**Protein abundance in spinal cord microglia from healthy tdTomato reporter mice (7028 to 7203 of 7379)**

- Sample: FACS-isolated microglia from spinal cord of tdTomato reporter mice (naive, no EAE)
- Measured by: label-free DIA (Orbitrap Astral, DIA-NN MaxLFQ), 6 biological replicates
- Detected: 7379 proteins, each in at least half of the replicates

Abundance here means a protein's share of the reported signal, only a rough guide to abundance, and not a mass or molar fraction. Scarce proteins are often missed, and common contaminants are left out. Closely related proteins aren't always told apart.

| rank | gene name | name | amount (ppm) | seen in |
| --- | --- | --- | --- | --- |
| 7028 | Mier3 | Mesoderm induction early response protein 3 | 0.22 | 3/6 |
| 7029 | Tars3 | Threonine--tRNA ligase 2, cytoplasmic | 0.22 | 3/6 |
| 7030 | Dvl1 | Segment polarity protein dishevelled homolog DVL-1 | 0.21 | 3/6 |
| 7031 | Tbc1d12 | TBC1 domain family member 12 | 0.21 | 3/6 |
| 7032 | Atat1 | Alpha-tubulin N-acetyltransferase 1 | 0.21 | 5/6 |
| 7033 | Xpa | DNA repair protein complementing XP-A cells homolog | 0.21 | 6/6 |
| 7034 | Adcy9 | Adenylate cyclase type 9 | 0.21 | 6/6 |
| 7035 | Tmem131l | Transmembrane protein 131-like | 0.21 | 6/6 |
| 7036 | Pinx1 | PIN2/TERF1-interacting telomerase inhibitor 1 | 0.21 | 4/6 |
| 7037 | Atg10 | Ubiquitin-like-conjugating enzyme ATG10 | 0.21 | 3/6 |
| 7038 | Usp42 | Ubiquitin carboxyl-terminal hydrolase 42 | 0.21 | 6/6 |
| 7039 | Ttpal | Alpha-tocopherol transfer protein-like | 0.21 | 6/6 |
| 7040 | Eef2kmt | Protein-lysine N-methyltransferase EEF2KMT | 0.21 | 3/6 |
| 7041 | Eapp | E2F-associated phosphoprotein | 0.21 | 6/6 |
| 7042 | Igf1r | Insulin-like growth factor 1 receptor | 0.21 | 4/6 |
| 7043 | Trdmt1 | tRNA (cytosine(38)-C(5))-methyltransferase | 0.21 | 3/6 |
| 7044 | Arl4c | ADP-ribosylation factor-like protein 4C | 0.21 | 4/6 |
| 7045 | Stard10 | START domain-containing protein 10 | 0.21 | 3/6 |
| 7046 | Cntln | Centlein | 0.21 | 4/6 |
| 7047 | Bag3 | BAG family molecular chaperone regulator 3 | 0.21 | 4/6 |
| 7048 | Ggnbp2 | Gametogenetin-binding protein 2 | 0.2 | 3/6 |
| 7049 | Kif2c | Kinesin-like protein KIF2C | 0.2 | 3/6 |
| 7050 | Sh3gl2 | Endophilin-A1 | 0.2 | 3/6 |
| 7051 | Smdt1 | Essential MCU regulator, mitochondrial | 0.2 | 3/6 |
| 7052 | Zfp41 | Zinc finger protein 41 | 0.2 | 4/6 |
| 7053 | Hdac11 | Histone deacetylase 11 | 0.2 | 5/6 |
| 7054 | Nadsyn1 | Glutamine-dependent NAD(+) synthetase | 0.2 | 3/6 |
| 7055 | Cadm4 | Cell adhesion molecule 4 | 0.2 | 4/6 |
| 7056 | Narf | Nuclear prelamin A recognition factor | 0.2 | 4/6 |
| 7057 | Cables1 | CDK5 and ABL1 enzyme substrate 1 | 0.2 | 6/6 |
| 7058 | Sugp2 | SURP and G-patch domain-containing protein 2 | 0.2 | 3/6 |
| 7059 | Slx4 | Structure-specific endonuclease subunit SLX4 | 0.2 | 4/6 |
| 7060 | Hmgn3 | High mobility group nucleosome-binding domain-containing protein 3 | 0.2 | 3/6 |
| 7061 | Slc36a4 | Neutral amino acid uniporter 4 | 0.19 | 3/6 |
| 7062 | Snx25 | Sorting nexin-25 | 0.19 | 6/6 |
| 7063 | Zfat | Zinc finger protein ZFAT | 0.19 | 6/6 |
| 7064 | Orai3 | Protein orai-3 | 0.19 | 4/6 |
| 7065 | Tnfrsf21 | Tumor necrosis factor receptor superfamily member 21 | 0.19 | 4/6 |
| 7066 | Prkcq | Protein kinase C theta type | 0.19 | 3/6 |
| 7067 | N4bp2l1 | NEDD4-binding protein 2-like 1 | 0.19 | 4/6 |
| 7068 | Jarid2 | Protein Jumonji | 0.19 | 3/6 |
| 7069 | Znf346 | Zinc finger protein 346 | 0.19 | 5/6 |
| 7070 | Abl2 | Tyrosine-protein kinase ABL2 | 0.19 | 6/6 |
| 7071 | B4galt3 | Beta-1,4-galactosyltransferase 3 | 0.19 | 3/6 |
| 7072 | FRRS1 | Ferric-chelate reductase 1 | 0.19 | 3/6 |
| 7073 | Mboat2 | Membrane-bound glycerophospholipid O-acyltransferase 2 | 0.19 | 3/6 |
| 7074 | Asb2 | Ankyrin repeat and SOCS box protein 2 | 0.18 | 6/6 |
| 7075 | Naa11 | N-alpha-acetyltransferase 11 | 0.18 | 3/6 |
| 7076 | Polrmt | DNA-directed RNA polymerase, mitochondrial | 0.18 | 4/6 |
| 7077 | Qser1 | Glutamine and serine-rich protein 1 | 0.18 | 4/6 |
| 7078 | Nptx1 | Neuronal pentraxin-1 | 0.18 | 4/6 |
| 7079 | Ccdc174 | Coiled-coil domain-containing protein 174 | 0.18 | 4/6 |
| 7080 | Dennd2a | DENN domain-containing protein 2A | 0.18 | 6/6 |
| 7081 | Zbtb44 | Zinc finger and BTB domain-containing protein 44 | 0.18 | 3/6 |
| 7082 | Acp3 | Prostatic acid phosphatase | 0.18 | 3/6 |
| 7083 | Csnk1g2 | Casein kinase I isoform gamma-2 | 0.18 | 4/6 |
| 7084 | F8a1 | 40-kDa huntingtin-associated protein | 0.18 | 3/6 |
| 7085 | Dock6 | Dedicator of cytokinesis protein 6 | 0.18 | 4/6 |
| 7086 | Taf11 | Transcription initiation factor TFIID subunit 11 | 0.18 | 3/6 |
| 7087 | Fam219b | Protein FAM219B | 0.18 | 5/6 |
| 7088 | Ankrd40 | Ankyrin repeat domain-containing protein 40 | 0.18 | 3/6 |
| 7089 | Tnrc6b | Trinucleotide repeat-containing gene 6B protein | 0.18 | 5/6 |
| 7090 | Znf518a | Zinc finger protein 518A | 0.18 | 6/6 |
| 7091 | Slc43a1 | Large neutral amino acids transporter small subunit 3 | 0.17 | 3/6 |
| 7092 | Hgh1 | Protein HGH1 homolog | 0.17 | 5/6 |
| 7093 | Tex30 | Testis-expressed protein 30 | 0.17 | 4/6 |
| 7094 | Triap1 | TP53-regulated inhibitor of apoptosis 1 | 0.17 | 5/6 |
| 7095 | Tm2d2 | TM2 domain-containing protein 2 | 0.17 | 3/6 |
| 7096 | Rrp36 | Ribosomal RNA processing protein 36 homolog | 0.17 | 5/6 |
| 7097 | Ston2 | Stonin-2 | 0.17 | 4/6 |
| 7098 | Ftsj1 | tRNA (cytidine(32)/guanosine(34)-2'-O)-methyltransferase | 0.17 | 5/6 |
| 7099 | Homer1 | Homer protein homolog 1 | 0.17 | 4/6 |
| 7100 | Efnb1 | Ephrin-B1 | 0.17 | 6/6 |
| 7101 | Ppip5k1 | Inositol hexakisphosphate and diphosphoinositol-pentakisphosphate kinase 1 | 0.17 | 5/6 |
| 7102 | Taf1c | TATA box-binding protein-associated factor RNA polymerase I subunit C | 0.17 | 3/6 |
| 7103 | Mlxip | MLX-interacting protein | 0.17 | 3/6 |
| 7104 | Gabbr1 | Gamma-aminobutyric acid type B receptor subunit 1 | 0.17 | 3/6 |
| 7105 | Paqr4 | Progestin and adipoQ receptor family member 4 | 0.17 | 4/6 |
| 7106 | Plekhg5 | Pleckstrin homology domain-containing family G member 5 | 0.17 | 6/6 |
| 7107 | Q9CRC3 | UPF0235 protein C15orf40 homolog | 0.16 | 6/6 |
| 7108 | Pcsk1n | ProSAAS | 0.16 | 5/6 |
| 7109 | Wdr20 | WD repeat-containing protein 20 | 0.16 | 4/6 |
| 7110 | Fbxw7 | F-box/WD repeat-containing protein 7 | 0.16 | 3/6 |
| 7111 | Cysltr1 | Cysteinyl leukotriene receptor 1 | 0.16 | 4/6 |
| 7112 | Mea1 | Male-enhanced antigen 1 | 0.16 | 3/6 |
| 7113 | Gabra3 | Gamma-aminobutyric acid receptor subunit alpha-3 | 0.16 | 4/6 |
| 7114 | Irgq | Immunity-related GTPase family Q protein | 0.16 | 5/6 |
| 7115 | Ubap2 | Ubiquitin-associated protein 2 | 0.16 | 6/6 |
| 7116 | Klhdc3 | Kelch domain-containing protein 3 | 0.16 | 4/6 |
| 7117 | Scnm1 | Sodium channel modifier 1 | 0.16 | 6/6 |
| 7118 | Wdr53 | WD repeat-containing protein 53 | 0.16 | 3/6 |
| 7119 | Mllt3 | Protein AF-9 | 0.16 | 3/6 |
| 7120 | Urm1 | Ubiquitin-related modifier 1 | 0.16 | 3/6 |
| 7121 | Znf146 | Zinc finger protein OZF | 0.16 | 3/6 |
| 7122 | Mical3 | [F-actin]-monooxygenase MICAL3 | 0.15 | 5/6 |
| 7123 | Fads2 | Acyl-CoA 6-desaturase | 0.15 | 4/6 |
| 7124 | Kmt5a | N-lysine methyltransferase KMT5A | 0.15 | 3/6 |
| 7125 | Unk | RING finger protein unkempt homolog | 0.15 | 5/6 |
| 7126 | Tada1 | Transcriptional adapter 1 | 0.15 | 4/6 |
| 7127 | Apobec2 | C->U-editing enzyme APOBEC-2 | 0.15 | 5/6 |
| 7128 | Dnajb2 | DnaJ homolog subfamily B member 2 | 0.15 | 5/6 |
| 7129 | Ptk2 | Focal adhesion kinase 1 | 0.15 | 5/6 |
| 7130 | Kcnk13 | Potassium channel subfamily K member 13 | 0.15 | 5/6 |
| 7131 | Il17ra | Interleukin-17 receptor A | 0.15 | 5/6 |
| 7132 | Farp2 | FERM, ARHGEF and pleckstrin domain-containing protein 2 | 0.15 | 5/6 |
| 7133 | Mthfsd | Methenyltetrahydrofolate synthase domain-containing protein | 0.15 | 5/6 |
| 7134 | Sema7a | Semaphorin-7A | 0.15 | 5/6 |
| 7135 | Lifr | Leukemia inhibitory factor receptor | 0.15 | 6/6 |
| 7136 | Ap3b2 | AP-3 complex subunit beta-2 | 0.15 | 5/6 |
| 7137 | Ubiad1 | UbiA prenyltransferase domain-containing protein 1 | 0.15 | 3/6 |
| 7138 | Naa60 | N-alpha-acetyltransferase 60 | 0.15 | 3/6 |
| 7139 | Zscan21 | Zinc finger and SCAN domain-containing protein 21 | 0.15 | 3/6 |
| 7140 | Nr2f6 | Nuclear receptor subfamily 2 group F member 6 | 0.14 | 5/6 |
| 7141 | Lrrc75a | Leucine-rich repeat-containing protein 75A | 0.14 | 4/6 |
| 7142 | Lgalsl | Galectin-related protein | 0.14 | 3/6 |
| 7143 | Gstcd | Glutathione S-transferase C-terminal domain-containing protein | 0.14 | 4/6 |
| 7144 | Atg16l2 | Protein Atg16l2 | 0.14 | 4/6 |
| 7145 | Mettl25 | Probable methyltransferase-like protein 25 | 0.14 | 6/6 |
| 7146 | Sgf29 | SAGA-associated factor 29 | 0.14 | 3/6 |
| 7147 | Slc2a9 | Solute carrier family 2, facilitated glucose transporter member 9 | 0.14 | 3/6 |
| 7148 | Htra1 | Serine protease HTRA1 | 0.14 | 5/6 |
| 7149 | Ccdc167 | Coiled-coil domain-containing protein 167 | 0.14 | 4/6 |
| 7150 | Camkmt | Calmodulin-lysine N-methyltransferase | 0.14 | 3/6 |
| 7151 | Gimap9 | GTPase IMAP family member 9 | 0.14 | 6/6 |
| 7152 | Nup42 | Nucleoporin NUP42 | 0.14 | 5/6 |
| 7153 | Dtwd1 | tRNA-uridine aminocarboxypropyltransferase 1 | 0.14 | 3/6 |
| 7154 | Vps9d1 | VPS9 domain-containing protein 1 | 0.14 | 3/6 |
| 7155 | Dpp10 | Inactive dipeptidyl peptidase 10 | 0.14 | 4/6 |
| 7156 | Znf653 | Zinc finger protein 653 | 0.13 | 6/6 |
| 7157 | Ccdc137 | Coiled-coil domain-containing protein 137 | 0.13 | 5/6 |
| 7158 | Tepsin | AP-4 complex accessory subunit Tepsin | 0.13 | 4/6 |
| 7159 | Msantd2 | Myb/SANT-like DNA-binding domain-containing protein 2 | 0.13 | 4/6 |
| 7160 | Fam185a | Protein FAM185A | 0.13 | 3/6 |
| 7161 | Hmces | Abasic site processing protein HMCES | 0.13 | 4/6 |
| 7162 | Zrsr2-ps1 | U2 small nuclear ribonucleoprotein auxiliary factor 35 kDa subunit-related protein 2-like | 0.13 | 4/6 |
| 7163 | Plekhb1 | Pleckstrin homology domain-containing family B member 1 | 0.13 | 5/6 |
| 7164 | Mettl4 | N(6)-adenine-specific methyltransferase METTL4 | 0.13 | 4/6 |
| 7165 | Mtus1 | Microtubule-associated tumor suppressor 1 homolog | 0.13 | 5/6 |
| 7166 | Phldb1 | Pleckstrin homology-like domain family B member 1 | 0.13 | 4/6 |
| 7167 | Armc5 | Armadillo repeat-containing protein 5 | 0.13 | 4/6 |
| 7168 | Eps8l1 | Epidermal growth factor receptor kinase substrate 8-like protein 1 | 0.13 | 4/6 |
| 7169 | Ralgps1 | Ras-specific guanine nucleotide-releasing factor RalGPS1 | 0.13 | 4/6 |
| 7170 | Asb7 | Ankyrin repeat and SOCS box protein 7 | 0.12 | 3/6 |
| 7171 | Ctnnd2 | Catenin delta-2 | 0.12 | 6/6 |
| 7172 | Zzz3 | ZZ-type zinc finger-containing protein 3 | 0.12 | 6/6 |
| 7173 | Pex2 | Peroxisome biogenesis factor 2 | 0.12 | 3/6 |
| 7174 | Pknox1 | Homeobox protein PKNOX1 | 0.12 | 6/6 |
| 7175 | Cdh13 | Cadherin-13 | 0.12 | 3/6 |
| 7176 | Dhcr24 | Delta(24)-sterol reductase | 0.12 | 3/6 |
| 7177 | Usp28 | Ubiquitin carboxyl-terminal hydrolase 28 | 0.12 | 4/6 |
| 7178 | Slc38a9 | Neutral amino acid transporter 9 | 0.12 | 4/6 |
| 7179 | Cgrrf1 | Cell growth regulator with RING finger domain protein 1 | 0.12 | 4/6 |
| 7180 | Prdm15 | PR domain zinc finger protein 15 | 0.12 | 3/6 |
| 7181 | Bahd1 | Bromo adjacent homology domain-containing 1 protein | 0.12 | 4/6 |
| 7182 | C2cd3 | C2 domain-containing protein 3 | 0.12 | 5/6 |
| 7183 | Il13ra1 | Interleukin-13 receptor subunit alpha-1 | 0.12 | 3/6 |
| 7184 | Etfrf1 | Electron transfer flavoprotein regulatory factor 1 | 0.12 | 3/6 |
| 7185 | Nfatc3 | Nuclear factor of activated T-cells, cytoplasmic 3 | 0.12 | 4/6 |
| 7186 | Camta2 | Calmodulin-binding transcription activator 2 | 0.12 | 3/6 |
| 7187 | Sesn1 | Sestrin-1 | 0.11 | 4/6 |
| 7188 | Q3TEI4 | Uncharacterized protein C15orf39 homolog | 0.11 | 5/6 |
| 7189 | Fem1aa | Protein fem-1 homolog A-A | 0.11 | 5/6 |
| 7190 | Rab5if | GEL complex subunit OPTI | 0.11 | 3/6 |
| 7191 | Dtx3 | Probable E3 ubiquitin-protein ligase DTX3 | 0.11 | 3/6 |
| 7192 | Timeless | Protein timeless homolog | 0.11 | 3/6 |
| 7193 | Ptbp2 | Polypyrimidine tract-binding protein 2 | 0.11 | 5/6 |
| 7194 | Abcb4 | Phosphatidylcholine translocator ABCB4 | 0.11 | 6/6 |
| 7195 | Scn1b | Sodium channel regulatory subunit beta-1 | 0.11 | 4/6 |
| 7196 | Spsb1 | SPRY domain-containing SOCS box protein 1 | 0.11 | 5/6 |
| 7197 | Znf467 | Zinc finger protein 467 | 0.11 | 3/6 |
| 7198 | Cmtr2 | Cap-specific mRNA (nucleoside-2'-O-)-methyltransferase 2 | 0.11 | 3/6 |
| 7199 | Tagap | T-cell activation Rho GTPase-activating protein | 0.11 | 3/6 |
| 7200 | Gdap1l1 | Ganglioside-induced differentiation-associated protein 1-like 1 | 0.11 | 4/6 |
| 7201 | Slc24a2 | Sodium/potassium/calcium exchanger 2 | 0.11 | 4/6 |
| 7202 | Tfb2m | Dimethyladenosine transferase 2, mitochondrial | 0.1 | 4/6 |
| 7203 | Tal1 | T-cell acute lymphocytic leukemia protein 1 homolog | 0.1 | 3/6 |